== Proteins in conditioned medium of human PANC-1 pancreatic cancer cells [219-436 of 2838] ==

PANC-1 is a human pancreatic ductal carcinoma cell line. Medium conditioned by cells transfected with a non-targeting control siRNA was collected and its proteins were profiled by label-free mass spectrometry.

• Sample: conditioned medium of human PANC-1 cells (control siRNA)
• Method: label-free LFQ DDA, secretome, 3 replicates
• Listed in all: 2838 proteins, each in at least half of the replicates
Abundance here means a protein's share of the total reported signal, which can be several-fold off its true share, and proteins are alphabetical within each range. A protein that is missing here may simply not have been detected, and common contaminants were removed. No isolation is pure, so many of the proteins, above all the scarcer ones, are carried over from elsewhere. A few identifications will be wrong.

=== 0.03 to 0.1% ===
• ABHD14B (Putative protein-lysine deacylase ABHD14B) — known location: cytoplasm and nucleus
• ACLY (ATP-citrate synthase) — known location: cytoplasm and cytosol
• ACTR2 (Actin-related protein 2) — known location: cytoplasm and cytoskeleton
• ACTR3 (Actin-related protein 3) — known location: cytoplasm and cytoskeleton
• ADGRG6 (Adhesion G-protein coupled receptor G6) — known location: cell membrane
• AHCY (Adenosylhomocysteinase) — known location: cytoplasm and melanosome
• AK2 (Adenylate kinase 2, mitochondrial) — known location: mitochondrion
• ALDOC (Fructose-bisphosphate aldolase C)
• ANP32B (Acidic leucine-rich nuclear phosphoprotein 32 family member B) — known location: nucleus and cytoplasm
• AP2B1 (AP-2 complex subunit beta) — known location: cell membrane and membrane
• ARPC1B (Actin related protein 2/3 complex subunit 1B)
• ARPC2 (Actin-related protein 2/3 complex subunit 2) — known location: cytoplasm and cytoskeleton
• ATIC (Bifunctional purine biosynthesis protein ATIC) — known location: cytoplasm and cytosol
• AXL (Tyrosine-protein kinase receptor UFO) — known location: cell membrane
• BSG (Basigin) — known location: melanosome and cell membrane
• CAPN2 (Calpain-2 catalytic subunit) — known location: cytoplasm and cell membrane
• CAPRIN1 (Caprin-1) — known location: cytoplasm and cytoplasmic ribonucleoprotein granule
• CAPZA1 (F-actin-capping protein subunit alpha-1) — known location: cytoplasm and cytoskeleton
• CAPZB (F-actin-capping protein subunit beta) — known location: cytoplasm and cytoskeleton
• CARS1 (Cysteine--tRNA ligase, cytoplasmic) — known location: cytoplasm
• CAST (Calpastatin)
• CBX3 (Chromobox protein homolog 3) — known location: nucleus
• CCL2 (C-C motif chemokine 2) — known location: secreted
• CD59 (CD59 glycoprotein) — known location: cell membrane and secreted
• CDC37 (Hsp90 co-chaperone Cdc37) — known location: cytoplasm
• CDV3 (Protein CDV3 homolog) — known location: cytoplasm
• CENPF (Centromere protein F) — known location: cytoplasm and perinuclear region
• CHORDC1 (Cysteine and histidine-rich domain-containing protein 1)
• CLIC4 (Chloride intracellular channel protein 4) — known location: cytoplasm and cytoskeleton
• CNBP (CCHC-type zinc finger nucleic acid binding protein) — known location: nucleus and cytoplasm
• COL18A1 (Collagen alpha-1(XVIII) chain) — known location: secreted and extracellular space
• COPB1 (Coatomer subunit beta) — known location: cytoplasm and Golgi
• CORO1C (Coronin-1C) — known location: cell membrane and cell projection
• CSE1L (Exportin-2) — known location: cytoplasm and nucleus
• CSF1 (Macrophage colony-stimulating factor 1) — known location: cell membrane and secreted
• CST3 (Cystatin-C) — known location: secreted
• CSTB (Cystatin-B) — known location: cytoplasm and nucleus
• CTPS1 (CTP synthase 1) — known location: cytoplasm and cytosol
• CTSB (Cathepsin B) — known location: lysosome and melanosome
• CUTA (Protein CutA)
• CXCL1 (Growth-regulated alpha protein) — known location: secreted
• CXCL8 (Interleukin-8) — known location: secreted
• CYCS (Cytochrome c) — known location: mitochondrion
• CYRIB (CYFIP-related Rac1 interactor B) — known location: membrane and mitochondrion
• DCTN2 (Dynactin subunit 2) — known location: cytoplasm and cytoskeleton
• DDAH1 (N(G),N(G)-dimethylarginine dimethylaminohydrolase 1)
• DDB1 (DNA damage-binding protein 1) — known location: cytoplasm and nucleus
• DDT/DDTL (D-dopachrome decarboxylase) — known location: cytoplasm
• DKK1 (Dickkopf-related protein 1) — known location: secreted
• DNAJC8 (DnaJ homolog subfamily C member 8) — known location: nucleus
• DPYSL2 (Dihydropyrimidinase-related protein 2) — known location: cytoplasm and cytosol
• DUT (Deoxyuridine 5'-triphosphate nucleotidohydrolase, mitochondrial) — known location: nucleus and mitochondrion
• DYNC1H1 (Cytoplasmic dynein 1 heavy chain 1) — known location: cytoplasm and cytoskeleton
• EEF1B2 (Elongation factor 1-beta)
• EEF1D (Elongation factor 1-delta) — known location: nucleus
• EHD1 (EH domain-containing protein 1) — known location: recycling endosome membrane and early endosome membrane
• EIF2S3/EIF2S3B (Eukaryotic translation initiation factor 2 subunit 3) — known location: cytoplasm and cytosol
• EIF3A (Eukaryotic translation initiation factor 3 subunit A) — known location: cytoplasm
• EIF3B (Eukaryotic translation initiation factor 3 subunit B) — known location: cytoplasm and stress granule
• EIF4B (Eukaryotic translation initiation factor 4B)
• EIF4G1 (Eukaryotic translation initiation factor 4 gamma 1)
• ELOC (Elongin-C) — known location: nucleus
• EPRS1 (Bifunctional glutamate/proline--tRNA ligase) — known location: cytoplasm and cytosol
• ETF1 (Eukaryotic peptide chain release factor subunit 1) — known location: cytoplasm
• FBLN1 (Fibulin-1) — known location: secreted and extracellular space
• FSTL1 (Follistatin-related protein 1) — known location: secreted
• G3BP1 (Ras GTPase-activating protein-binding protein 1) — known location: cytoplasm and cytosol
• GANAB (Neutral alpha-glucosidase AB) — known location: endoplasmic reticulum and Golgi
• GARS1 (Glycine--tRNA ligase) — known location: cytoplasm and cell projection
• GART (Trifunctional purine biosynthetic protein adenosine-3)
• GDI1 (Rab GDP dissociation inhibitor alpha) — known location: cytoplasm and Golgi
• GLOD4 (Glyoxalase domain-containing protein 4) — known location: mitochondrion
• GLRX3 (Glutaredoxin-3) — known location: cytoplasm and cytosol
• GM2A (Ganglioside GM2 activator) — known location: lysosome
• GMPS (GMP synthase [glutamine-hydrolyzing]) — known location: cytoplasm and cytosol
• GNS (N-acetylglucosamine-6-sulfatase) — known location: lysosome
• GOLM1 (Golgi membrane protein 1) — known location: Golgi
• GOT1 (Aspartate aminotransferase, cytoplasmic) — known location: cytoplasm
• GRN (Progranulin) — known location: secreted and lysosome
• GSS (Glutathione synthetase)
• H2AZ2/H2AZ1 (Histone H2A.V) — known location: nucleus and chromosome
• HARS1 (Histidine--tRNA ligase, cytoplasmic) — known location: cytoplasm
• HEBP2 (Heme-binding protein 2) — known location: cytoplasm and mitochondrion
• HEXA (Beta-hexosaminidase subunit alpha) — known location: lysosome
• HEXB (Beta-hexosaminidase subunit beta) — known location: lysosome and cytoplasmic vesicle
• HLA-A (HLA class I histocompatibility antigen, A alpha chain) — known location: cell membrane and endoplasmic reticulum
• HMGB2 (High mobility group protein B2) — known location: nucleus and chromosome
• HMGB3 (High mobility group protein B3) — known location: nucleus and chromosome
• HMGN2 (Non-histone chromosomal protein HMG-17) — known location: nucleus and cytoplasm
• HNRNPAB (Heterogeneous nuclear ribonucleoprotein A/B) — known location: nucleus and cytoplasm
• HNRNPH1 (Heterogeneous nuclear ribonucleoprotein H) — known location: nucleus and nucleoplasm
• HNRNPU (Heterogeneous nuclear ribonucleoprotein U) — known location: nucleus and chromosome
• HSPA6 (Heat shock 70 kDa protein 6)
• HSPD1 (60 kDa heat shock protein, mitochondrial) — known location: mitochondrion
• HYOU1 (Hypoxia up-regulated protein 1) — known location: endoplasmic reticulum
• ICAM1 (Intercellular adhesion molecule 1) — known location: membrane
• IDH1 (Isocitrate dehydrogenase [NADP] cytoplasmic) — known location: cytoplasm and cytosol
• IGF2R (Cation-independent mannose-6-phosphate receptor) — known location: Golgi and endosome membrane
• ITGA3 (Integrin alpha-3) — known location: cell membrane and cell projection
• JAG1 (Protein jagged-1) — known location: membrane and cell membrane
• KHSRP (Far upstream element-binding protein 2) — known location: nucleus and cytoplasm
• LDLR (Low-density lipoprotein receptor) — known location: cell membrane and membrane
• LGALS3 (Galectin-3) — known location: cytoplasm and nucleus
• LMNB2 (Lamin-B2) — known location: nucleus
• LOXL2 (Lysyl oxidase homolog 2) — known location: secreted and extracellular space
• LRRFIP1 (Leucine-rich repeat flightless-interacting protein 1) — known location: nucleus and cytoplasm
• LTA4H (Leukotriene A-4 hydrolase) — known location: cytoplasm
• MAP1B (Microtubule-associated protein 1B) — known location: cytoplasm and cytoskeleton
• MAP4 (Microtubule-associated protein 4) — known location: cytoplasm and cytoskeleton
• MARCKS (Myristoylated alanine-rich C-kinase substrate) — known location: cell membrane and cytoplasm
• MCAM (Cell surface glycoprotein MUC18) — known location: membrane
• MRC2 (C-type mannose receptor 2) — known location: membrane
• MYL6 (Myosin light chain 6)
• NAA25 (N-alpha-acetyltransferase 25, NatB auxiliary subunit) — known location: cytoplasm
• NACA (Nascent polypeptide-associated complex subunit alpha) — known location: cytoplasm and nucleus
• NAMPT (Nicotinamide phosphoribosyltransferase) — known location: nucleus and cytoplasm
• NOLC1 (Nucleolar and coiled-body phosphoprotein 1) — known location: nucleus and nucleolus
• NPC2 (NPC intracellular cholesterol transporter 2) — known location: secreted and endoplasmic reticulum
• NSFL1C (NSFL1 cofactor p47) — known location: nucleus and Golgi
• NUCKS1 (Nuclear ubiquitous casein and cyclin-dependent kinase substrate 1) — known location: nucleus and chromosome
• NUMA1 (Nuclear mitotic apparatus protein 1) — known location: nucleus and nucleoplasm
• OLA1 (Obg-like ATPase 1) — known location: cytoplasm and nucleus
• OTUB1 (Ubiquitin thioesterase OTUB1) — known location: cytoplasm
• PAFAH1B1 (Platelet-activating factor acetylhydrolase IB subunit beta) — known location: cytoplasm and cytoskeleton
• PAICS (Bifunctional phosphoribosylaminoimidazole carboxylase/phosphoribosylaminoimidazole succinocarboxamide synthetase)
• PCBP1 (Poly(rC)-binding protein 1) — known location: nucleus and cytoplasm
• PCMT1 (Protein-L-isoaspartate(D-aspartate) O-methyltransferase) — known location: cytoplasm and cytosol
• PCNA (Proliferating cell nuclear antigen) — known location: nucleus
• PDCD6IP (Programmed cell death 6-interacting protein) — known location: cytoplasm and cytosol
• PDIA6 (Protein disulfide-isomerase A6) — known location: endoplasmic reticulum and cell membrane
• PDLIM1 (PDZ and LIM domain protein 1) — known location: cytoplasm and cytoskeleton
• PEBP1 (Phosphatidylethanolamine-binding protein 1) — known location: cytoplasm
• PFAS (Phosphoribosylformylglycinamidine synthase) — known location: cytoplasm
• PFDN5 (Prefoldin subunit 5) — known location: nucleus and cytoplasm
• PFKP (ATP-dependent 6-phosphofructokinase, platelet type) — known location: cytoplasm
• PGM1 (Phosphoglucomutase-1) — known location: cytoplasm
• PNP (Purine nucleoside phosphorylase) — known location: cytoplasm
• PPL (Periplakin) — known location: cell junction and desmosome
• PPP1CA (Serine/threonine-protein phosphatase PP1-alpha catalytic subunit) — known location: cytoplasm and nucleus
• PPP1R14A (Protein phosphatase 1 regulatory subunit 14A) — known location: cytoplasm
• PPP2R1A (Serine/threonine-protein phosphatase 2A 65 kDa regulatory subunit A alpha isoform) — known location: cytoplasm and nucleus
• PRCP (Lysosomal Pro-X carboxypeptidase) — known location: lysosome
• PRKCSH (Glucosidase 2 subunit beta) — known location: endoplasmic reticulum
• PRNP (Major prion protein) — known location: cell membrane and Golgi
• PROCR (Endothelial protein C receptor) — known location: membrane
• PSAT1 (Phosphoserine aminotransferase)
• PSMA1 (Proteasome subunit alpha type-1) — known location: cytoplasm and nucleus
• PSMA2 (Proteasome subunit alpha type-2) — known location: cytoplasm and nucleus
• PSMA3 (Proteasome subunit alpha type-3) — known location: cytoplasm and nucleus
• PSMA4 (Proteasome subunit alpha type-4) — known location: cytoplasm and nucleus
• PSMA5 (Proteasome subunit alpha type-5) — known location: cytoplasm and nucleus
• PSMA6 (Proteasome subunit alpha type-6) — known location: cytoplasm and nucleus
• PSMA7 (Proteasome subunit alpha type-7) — known location: cytoplasm and nucleus
• PSMB1 (Proteasome subunit beta type-1) — known location: cytoplasm and nucleus
• PSMB5 (Proteasome subunit beta type-5) — known location: cytoplasm and nucleus
• PSMD2 (26S proteasome non-ATPase regulatory subunit 2)
• PSME1 (Proteasome activator complex subunit 1)
• PTMS (Parathymosin)
• PTPRF (Receptor-type tyrosine-protein phosphatase F) — known location: membrane
• PTPRK (Receptor-type tyrosine-protein phosphatase kappa) — known location: cell junction and adherens junction
• RACK1 (Small ribosomal subunit protein RACK1) — known location: cell membrane and cytoplasm
• RAD23B (UV excision repair protein RAD23 homolog B) — known location: nucleus and cytoplasm
• RARS1 (Arginine--tRNA ligase, cytoplasmic) — known location: cytoplasm and cytosol
• RBBP7 (Histone-binding protein RBBP7) — known location: nucleus
• RCN1 (Reticulocalbin-1) — known location: endoplasmic reticulum
• RNPEP (Aminopeptidase B) — known location: secreted
• RPL12 (Large ribosomal subunit protein uL11) — known location: cytoplasm
• RPLP0/RPLP0P6 (Large ribosomal subunit protein uL10) — known location: nucleus and cytoplasm
• RPLP1 (Large ribosomal subunit protein P1)
• RPS28 (Small ribosomal subunit protein eS28) — known location: cytoplasm and cytosol
• RPSA (Small ribosomal subunit protein uS2) — known location: cell membrane and cytoplasm
• S100A4 (Protein S100-A4) — known location: secreted and nucleus
• SARNP (SAP domain-containing ribonucleoprotein) — known location: nucleus
• SDCBP (Syntenin-1) — known location: cell junction and focal adhesion
• SEMA3C (Semaphorin-3C) — known location: secreted
• SF3A1 (Splicing factor 3A subunit 1) — known location: nucleus
• SFPQ (Splicing factor, proline- and glutamine-rich) — known location: nucleus and cytoplasm
• SH3BGRL (Adapter SH3BGRL) — known location: cytoplasm and cytosol
• SH3BGRL3 (SH3 domain-binding glutamic acid-rich-like protein 3) — known location: cytoplasm and cytosol
• SKP1 (S-phase kinase-associated protein 1)
• SLC3A2 (Amino acid transporter heavy chain SLC3A2) — known location: apical cell membrane and cell membrane
• SMS (Spermine synthase)
• SPAG9 (C-Jun-amino-terminal kinase-interacting protein 4) — known location: cytoplasm and perinuclear region
• SPOCK1 (Testican-1) — known location: secreted and extracellular space
• SRSF1 (Serine/arginine-rich splicing factor 1) — known location: cytoplasm and nucleus
• SSB (Lupus La protein) — known location: nucleus
• ST13/ST13P4/ST13P5 (Hsc70-interacting protein) — known location: cytoplasm
• STC1 (Stanniocalcin-1) — known location: secreted
• STMN1 (Stathmin) — known location: cytoplasm and cytoskeleton
• SUMO2 (Small ubiquitin-related modifier 2) — known location: nucleus and pml body
• SUPT5H (Transcription elongation factor SPT5) — known location: nucleus
• TBCB (Tubulin-folding cofactor B) — known location: cytoplasm and cytoskeleton
• TCOF1 (Treacle protein) — known location: nucleus and nucleolus
• THBS1 (Thrombospondin-1) — known location: secreted and cell surface
• TIMP2 (Metalloproteinase inhibitor 2) — known location: secreted
• TMSB4X (Thymosin beta-4) — known location: cytoplasm and cytoskeleton
• TPD52L2 (Tumor protein D54)
• TPM2 (Tropomyosin 2)
• TPM4 (Tropomyosin alpha-4 chain) — known location: cytoplasm and cytoskeleton
• TPP1 (Tripeptidyl-peptidase 1) — known location: lysosome and melanosome
• TRIM28 (Transcription intermediary factor 1-beta) — known location: nucleus
• TSN (Translin) — known location: cytoplasm and nucleus
• TUBB4B (Tubulin beta-4B chain) — known location: cytoplasm and cytoskeleton
• TWF2 (Twinfilin-2) — known location: cytoplasm and cytoskeleton
• TXNDC5 (Thioredoxin domain-containing protein 5) — known location: endoplasmic reticulum
• TXNRD1 (Thioredoxin reductase 1, cytoplasmic) — known location: cytoplasm and nucleus
• U2AF2 (Splicing factor U2AF 65 kDa subunit) — known location: nucleus
• UBA2 (SUMO-activating enzyme subunit 2) — known location: cytoplasm and nucleus
• UBE2K (Ubiquitin-conjugating enzyme E2 K) — known location: cytoplasm
• UBE2V1 (Ubiquitin-conjugating enzyme E2 variant 1) — known location: nucleus
• USP14 (Ubiquitin carboxyl-terminal hydrolase 14) — known location: cytoplasm and cell membrane
• VBP1 (Prefoldin subunit 3) — known location: cytoplasm and nucleus
• VGF (Neurosecretory protein VGF) — known location: secreted and cytoplasmic vesicle
• XPO1 (Exportin-1) — known location: cytoplasm and nucleus
• XRCC5 (X-ray repair cross-complementing protein 5) — known location: nucleus and nucleolus
• XRCC6 (X-ray repair cross-complementing protein 6) — known location: nucleus and chromosome
• YWHAB (14-3-3 protein beta/alpha) — known location: cytoplasm and melanosome
• YWHAH (14-3-3 protein eta)